murB (UDP-N-acetylenolpyruvoylglucosamine reductase), Pseudomonas aeruginosa

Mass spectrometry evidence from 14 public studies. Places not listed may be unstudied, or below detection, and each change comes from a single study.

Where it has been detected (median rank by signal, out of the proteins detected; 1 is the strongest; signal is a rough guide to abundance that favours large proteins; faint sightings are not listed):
  cultured cells (Pseudomonas aeruginosa with Pseudomonas phage WCHPA-P1); #770 of 3400 (1 study)
  cultured cells (Pseudomonas aeruginosa with Pseudomonas phage phiKZ); #1400 of 3000 (2 studies, 1000 to 1800)
  cultured cells; #1600 of 3100 (10 studies, middle half 1500 to 2000)

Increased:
  Pseudomonas aeruginosa UCBPP-PA14 cells in MOPS minimal medium; nutrient-replete growth vs 48 h nitrogen starvation: 3.1× (n=4)

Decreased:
  Pseudomonas aeruginosa cultured in LB medium to early stationary phase; oxaborole-resistant mutant 5 vs wild type: 1.8× (n=4)
  Pseudomonas aeruginosa cultured in LB medium to early stationary phase; oxaborole-resistant mutant 10 vs wild type: 1.7× (n=4)
  Pseudomonas aeruginosa cultured in LB medium to early stationary phase; oxaborole-resistant mutant 11 vs wild type: 2.1× (n=4)

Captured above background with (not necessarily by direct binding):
  probe-labelled, biotin-enriched proteins from Pseudomonas aeruginosa PAO1 cells; heme probe IW02 vs DMSO: quantified only in probe IW02 (n=4)